== Poldip2, Polymerase delta-interacting protein 2 in Mus musculus [Q91VA6] (entries 1 to 167 of 334) ==

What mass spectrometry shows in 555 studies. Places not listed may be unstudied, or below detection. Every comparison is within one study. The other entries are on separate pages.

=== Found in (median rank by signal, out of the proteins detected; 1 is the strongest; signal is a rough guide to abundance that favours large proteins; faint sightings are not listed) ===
• C2C12 myoblasts [#290 of 1700 (1 study)]
• orthotopic ovarian tumor [#240 of 930 (1 study)]
• primary neurons [#1000 of 9200 (1 study)]
• primary myoblasts [#970 of 5000 (2 studies, 830 to 1100)]
• type II pneumocytes [#550 of 1600 (1 study)]
• muscle satellite cells [#710 of 2700 (1 study)]
• small intestine epithelium [#960 of 4200 (2 studies, 690 to 1200)]
• pancreatic epithelial cells [#1100 of 5400 (1 study)]
• brown adipose tissue [#1000 of 4500 (10 studies, middle half 920 to 1200)]
• spinal cord neural stem cells [#1100 of 5400 (1 study)]
• hepatoma cells [#1500 of 8600 (1 study)]
• hepatocytes [#1200 of 4900 (4 studies, 630 to 1200)]
• astrocytes [#1400 of 6800 (2 studies, 940 to 1900)]
• adipose tissue [#1400 of 6500 (1 study)]
• Y1 cells [#1000 of 3400 (1 study)]
• immortalized macrophages [#1200 of 4900 (1 study)]
• podocytes [#1500 of 7400 (1 study)]
• kidney tubules [#1400 of 6100 (2 studies, 1400 to 1500)]
• hematopoietic progenitor cells [#1500 of 6600 (1 study)]
• ovary [#1500 of 6900 (2 studies, 1400 to 1700)]
• diaphragm [#1500 of 6100 (1 study)]
• KP-1 cells [#1100 of 3600 (1 study)]
• BV-2 cells [#1500 of 6200 (3 studies, 1200 to 2000)]
• LM3 cells [#1400 of 5800 (1 study)]
• colon epithelium (Mus musculus with Citrobacter rodentium) [#1500 of 6300 (1 study)]
• NCU10K cells [#1200 of 3600 (1 study)]
• kidney [#1400 of 5200 (24 studies, middle half 1200 to 1700)]
• intestinal organoids [#1500 of 5300 (2 studies, 1200 to 1700)]
• liver [#1400 of 4800 (84 studies, middle half 1200 to 1600)]
• mIMCD-3 cells [#1500 of 5100 (2 studies)]
• left atrium [#1500 of 5300 (2 studies, 1100 to 1900)]
• cardiomyocytes [#880 of 1800 (3 studies, 610 to 920)]
• IMG microglial cells [#1900 of 7700 (2 studies)]
• gonadal adipose tissue [#1700 of 6400 (1 study)]
• right atrium [#1600 of 5500 (2 studies, 1100 to 2100)]
• reprogrammed hepatocytes [#1300 of 3800 (1 study)]
• kidney medullary cells [#1400 of 4200 (1 study)]
• GT1-7 cells [#1300 of 3700 (1 study)]
• quadriceps muscle [#1500 of 4700 (2 studies, 320 to 2700)]
• gastric epithelial cells [#1500 of 4400 (1 study)]
• KPK cells [#1300 of 3700 (1 study)]
• activated CD4+ T cells [#1500 of 4600 (2 studies, 1400 to 1600)]
• gastruloids [#1600 of 5000 (1 study)]
• fibroblasts [#1800 of 6400 (2 studies, 1600 to 2000)]
• right ventricle [#1600 of 4800 (4 studies, 1200 to 2000)]
• activated splenocytes [#1600 of 5000 (1 study)]
• ML-1 cells [#1900 of 7000 (1 study)]
• somites [#2000 of 7500 (1 study)]
• soleus muscle [#1600 of 4800 (5 studies, 1300 to 1800)]
• Th2 cells [#1900 of 7200 (2 studies, 1400 to 2500)]
• anterior presomitic mesoderm [#2000 of 7500 (1 study)]
• C2C12 cells [#1800 of 6100 (2 studies)]
• cortical cultures [#1500 of 4200 (1 study)]
• small cell lung cancer cells [#1800 of 5700 (1 study)]
• retinal progenitor cells [#1600 of 4700 (1 study)]
• left ventricle [#1600 of 4700 (6 studies, 1000 to 1900)]
• tibialis anterior muscle [#1300 of 3000 (1 study)]
• spermatocytes [#2000 of 7000 (1 study)]
• immortalized bone marrow-derived macrophages [#1700 of 5100 (3 studies, 1500 to 2400)]
• lung adenocarcinoma cells [#1800 of 5500 (1 study)]
• Hepa 1-6 cells [#1900 of 6100 (2 studies, 1400 to 2400)]
• embryonic stem cells [#1700 of 5000 (24 studies, middle half 1400 to 2200)]
• C2C12 myotubes [#1500 of 3800 (3 studies, 990 to 2100)]
• posterior presomitic mesoderm [#2100 of 7400 (1 study)]
• pancreas [#2100 of 7400 (2 studies, 1800 to 2400)]
• Neuro-2a cells [#2100 of 6900 (3 studies, 1800 to 2500)]
• lymph node T cells [#2100 of 7000 (1 study)]
• neural stem cells [#1600 of 4000 (3 studies, 1400 to 2300)]
• neuroblastoma tumor [#2300 of 8200 (2 studies, 2100 to 2500)]
• pluripotent stem cells [#2100 of 7000 (1 study)]
• NIH-3T3 cells [#1900 of 5300 (6 studies, 1500 to 3000)]
• intestinal epithelial cells [#2200 of 7300 (1 study)]
• heart [#1600 of 4000 (28 studies, middle half 1400 to 1900)]
• head [#2000 of 5800 (1 study)]
• activated B cells [#2300 of 7800 (2 studies, 2000 to 2600)]
• AML12 cells [#1700 of 4100 (3 studies, 1600 to 2100)]
• primary hepatocytes [#1800 of 4900 (2 studies, 1100 to 2600)]
• sperm [#1800 of 4600 (2 studies, 1700 to 1900)]
• embryonic fibroblasts [#2000 of 5500 (23 studies, middle half 1700 to 2300)]
• iKras PDAC cells [#1900 of 5100 (1 study)]
• hippocampal neurons [#2300 of 7300 (2 studies, 2200 to 2400)]
• splenic red pulp macrophages [#2100 of 6400 (1 study)]
• embryo head [#2300 of 7400 (1 study)]
• cardiac outflow tract [#2100 of 6200 (1 study)]
• J774A.1 cells [#2100 of 5900 (1 study)]
• mini-oocytes [#2100 of 6000 (1 study)]
• heart left ventricle [#1900 of 4600 (4 studies, 1700 to 2100)]
• gastrocnemius muscle [#1700 of 3800 (4 studies, 680 to 2500)]
• blastocyst [#1800 of 4400 (3 studies, 920 to 2200)]
• subcutaneous white adipose tissue [#2200 of 6100 (3 studies, 1900 to 2600)]
• subcutaneous adipose tissue [#2600 of 8700 (1 study)]
• embryonic cerebral cortex [#2200 of 6200 (2 studies)]
• heart infarct border zone [#1500 of 2900 (1 study)]
• muscle [#1700 of 3500 (1 study)]
• lymph node fibroblastic reticular cells [#1500 of 2800 (1 study)]
• nucleus accumbens [#2100 of 5400 (1 study)]
• blood progenitor cells [#2600 of 8300 (1 study)]
• osteoclasts [#1700 of 3400 (1 study)]
• colon epithelial cells [#2000 of 4700 (5 studies, 1900 to 2900)]
• jejunum [#2100 of 5400 (3 studies, 1700 to 2300)]
• small intestine [#2300 of 6000 (2 studies, 1600 to 2900)]
• N9 microglia [#2300 of 6300 (1 study)]
• late 1-cell embryo [#2100 of 5200 (2 studies, 1900 to 2400)]
• round spermatids [#2300 of 6100 (2 studies, 1900 to 2700)]
• full-grown oocytes [#1900 of 4200 (1 study)]
• skin fibroblasts [#2200 of 5400 (1 study)]
• muscle stem cells [#2300 of 5900 (2 studies, 1400 to 3100)]
• Pfa1 cells [#1900 of 4100 (1 study)]
• late 2-cell embryo [#2200 of 5200 (2 studies, 1900 to 2400)]
• dorsal root ganglion [#2600 of 7900 (3 studies, 1700 to 3600)]
• dentate gyrus [#2100 of 4700 (1 study)]
• mixed forebrain culture [#1700 of 3300 (1 study)]
• T cells [#2500 of 6800 (2 studies, 2100 to 2900)]
• MII oocytes [#2200 of 5200 (2 studies, 2000 to 2400)]
• stomach [#2600 of 7700 (3 studies, 2100 to 3200)]
• skeletal muscle [#1900 of 3800 (8 studies, middle half 1600 to 2700)]
• Th17 cells [#2400 of 6000 (1 study)]
• spinal cord stem cell cultures [#2100 of 4900 (1 study)]
• Hoxb8 progenitor cells [#2100 of 4800 (1 study)]
• large intestine [#2600 of 7300 (1 study)]
• thalamus [#2900 of 8800 (1 study)]
• pancreatic islets [#2600 of 7200 (4 studies, 1800 to 4100)]
• MIN6 cells [#2300 of 5600 (2 studies, 1700 to 2900)]
• calvarial osteoblasts [#2100 of 4800 (1 study)]
• spleen [#2600 of 7000 (10 studies, middle half 2500 to 2900)]
• testis [#2400 of 5900 (7 studies, 1900 to 3300)]
• colon [#2300 of 5700 (6 studies, 1200 to 3800)]
• lung fibroblasts [#2600 of 7100 (1 study)]
• ileum [#2400 of 6100 (1 study)]
• tenocytes [#2500 of 6200 (1 study)]
• preCFU-E bone marrow progenitors [#2100 of 4400 (1 study)]
• midbrain [#2200 of 5100 (1 study)]
• CD4+ T cells [#2600 of 7100 (7 studies, 2400 to 4200)]
• spermatogonia [#2400 of 5900 (2 studies, 1800 to 3000)]
• visceral adipose tissue [#2500 of 6300 (2 studies, 2300 to 2700)]
• Ba/F3 cells [#2200 of 4900 (3 studies, 1800 to 3100)]
• 3T3-L1 adipocytes [#1500 of 2200 (1 study)]
• BMA3.1A7 cells [#2400 of 5500 (1 study)]
• B16-F10 cells [#2800 of 7400 (1 study)]
• CD8+ T cells [#2600 of 6700 (11 studies, middle half 2200 to 2900)]
• naive CD4+ T cells [#2000 of 3800 (3 studies, 1800 to 2100)]
• distal colon [#2500 of 6000 (1 study)]
• forebrain [#2800 of 7600 (1 study)]
• thymus [#2900 of 7800 (3 studies, 2300 to 2900)]
• proximal colon [#2500 of 5900 (1 study)]
• epididymal white adipose tissue [#2400 of 5500 (4 studies, 2100 to 2900)]
• muscle-tendon junction [#1900 of 3400 (1 study)]
• RAW264.7 cells [#2400 of 5300 (3 studies, 2300 to 2600)]
• sciatic nerve [#2800 of 7000 (3 studies, 2500 to 4800)]
• cortical cultures (Mus musculus with Human alphaherpesvirus 1) [#2100 of 4100 (1 study)]
• Hoxb8-FL cells [#1700 of 2600 (1 study)]
• T-cell blasts [#2100 of 4100 (1 study)]
• submandibular gland [#2100 of 3900 (1 study)]
• aorta [#2300 of 4800 (1 study)]
• liver-recruited macrophages [#2300 of 4600 (1 study)]
• bone marrow [#3000 of 7600 (2 studies, 2300 to 3600)]
• glomeruli [#3400 of 9700 (1 study)]
• cytotoxic T cells [#2800 of 6600 (5 studies, 2000 to 3200)]
• granulosa cells [#2000 of 3200 (1 study)]
• cortical neurons (Mus musculus with West Nile virus) [#2400 of 4800 (1 study)]
• oocytes and preimplantation embryos [#1800 of 2600 (1 study)]
• MEF cells [#2500 of 5100 (1 study)]
• Purkinje cells [#1800 of 2600 (1 study)]
• brain endothelial cells [#2800 of 6400 (2 studies, 2100 to 3400)]
• rectus femoris muscle [#1800 of 2700 (1 study)]
• AML cells [#2600 of 5600 (1 study)]
• kidney glomerulus [#3300 of 8800 (1 study)]